Glycine max LOC100794736 (Splicing factor 3A subunit 1)

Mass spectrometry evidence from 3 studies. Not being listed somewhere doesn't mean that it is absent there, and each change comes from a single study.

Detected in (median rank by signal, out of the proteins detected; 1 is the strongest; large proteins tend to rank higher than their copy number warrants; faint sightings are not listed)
root — #1600 of 5500 (1 study)
leaf — #2100 of 7200 (1 study)
radicle — #1700 of 3100 (1 study)